Adipocyte HSL deletion and neutral lipid species in mouse perigonadal white fat

Hormone-sensitive lipase (HSL, encoded by Lipe) catalyses the second step of fat breakdown, releasing a fatty acid from diacylglycerol. It was deleted specifically in adipocytes by tamoxifen-activated, adiponectin promoter-driven Cre in young adult chow-fed mice. Perigonadal white fat from these mice was compared with that of Cre-negative littermates, measuring triacylglycerols and diacylglycerols in the neutral-lipid extract.

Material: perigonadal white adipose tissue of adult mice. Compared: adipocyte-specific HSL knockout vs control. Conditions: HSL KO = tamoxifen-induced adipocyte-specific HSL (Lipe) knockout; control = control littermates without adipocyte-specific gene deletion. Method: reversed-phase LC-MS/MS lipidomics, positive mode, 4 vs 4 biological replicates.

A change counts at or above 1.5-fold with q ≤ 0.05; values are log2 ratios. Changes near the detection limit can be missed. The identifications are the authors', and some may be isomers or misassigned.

Of 182 compounds tested, 28 were higher and 38 lower in “HSL KO” than in “control”.

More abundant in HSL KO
Compound,Log2 fold change,Consistent replicates
DG 20:1_18:2,+4.5,4/4
DG 18:2_18:2,+4.4,4/4
DG 18:1_20:1,+4.3,4/4
DG 18:1_18:2,+4.2,4/4
DG 16:0_18:0,+4.0,4/4
DG 18:1_18:1,+3.9,4/4
DG 18:1_20:3,+3.9,4/4
DG 18:2_18:3,+3.2,4/4
DG 16:0_18:1,+3.2,4/4
DG 17:1_18:2,+3.1,4/4
DG 17:1_18:1,+3.0,4/4
DG 16:0_18:2,+2.9,4/4
DG 15:0_18:1,+2.8,4/4
DG 16:0_18:3,+2.5,4/4
DG 14:0_18:2,+2.5,4/4
DG 16:0_16:1,+2.3,4/4
DG 16:1_18:2,+2.3,4/4
DG 16:1_18:3,+2.1,4/4
DG 16:0_19:0,+1.9,4/4
DG 16:0_14:1,+1.7,4/4
DG 16:1_16:1,+1.5,4/4
DG 16:0_22:6,+1.4,4/4
TG 18:1_18:2_18:3,+1.0,4/4
TG 18:1_18:2_22:4,+0.9,4/4
DG 18:0_20:4,+0.8,4/4
TG 16:0_18:0_20:0,+0.7,4/4
TG 16:0_17:0_18:0,+0.7,4/4
TG 4:0_17:1_18:2,+0.6,4/4

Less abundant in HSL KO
Compound,Log2 fold change,Consistent replicates
TG 4:0_14:0_18:3,-1.9,4/4
TG 16:0_12:1_18:3,-1.8,4/4
TG 4:0_16:0_16:1,-1.3,4/4
TG 8:0_16:0_18:1,-1.3,4/4
TG 6:0_16:0_18:1,-1.3,4/4
TG 6:0_16:0_16:1,-1.2,4/4
TG 14:1_16:1_18:2,-1.2,4/4
TG 6:0_16:0_16:0,-1.1,4/4
TG 10:0_14:0_16:0,-1.1,4/4
TG 4:0_18:0_18:1,-1.1,4/4
TG 6:0_14:0_16:0,-1.1,4/4
TG 4:0_14:0_16:0,-1.1,4/4
TG 6:0_16:1_18:2,-1.1,4/4
TG 5:0_16:0_16:0,-1.1,4/4
TG 8:0_16:1_18:1,-1.0,4/4
TG 4:0_16:0_18:0,-1.0,4/4
TG 10:0_16:1_18:1,-1.0,4/4
TG 6:0_16:0_18:2,-1.0,4/4
TG 5:0_16:0_16:1,-0.9,4/4
TG 8:0_18:1_18:2,-0.9,4/4
TG 8:0_16:0_18:0,-0.9,4/4
TG 4:0_14:0_16:1,-0.9,4/4
TG 16:0_16:1_16:3,-0.9,4/4
TG 6:0_16:0_18:0,-0.9,4/4
TG 4:0_16:0_18:3,-0.9,4/4
TG 12:0_16:1_18:1,-0.9,4/4
TG 6:0_16:1_18:1,-0.9,4/4
TG 10:0_16:0_18:1,-0.8,4/4
TG 10:0_16:0_18:2,-0.8,4/4
TG 6:0_17:0_18:1,-0.8,4/4
TG 6:0_18:2_18:3,-0.8,4/4
TG 14:0_16:1_18:3,-0.8,4/4
TG 16:1_16:1_18:3,-0.7,4/4
TG 6:0_17:1_18:1,-0.7,4/4
TG 4:0_14:1_16:1,-0.7,4/4
TG 5:0_18:0_18:2,-0.7,4/4
TG 14:0_16:0_16:1,-0.6,4/4
TG 5:0_16:0_18:2,-0.6,4/4

Diacylglycerols dominate the increases, several rising about 15- to 23-fold, which is the classic consequence of losing the main diacylglycerol lipase. Triacylglycerols carrying a short or medium chain (4:0, 5:0, 6:0, 8:0 or 10:0) make up most of the decreases, falling about 1.6- to 3.8-fold.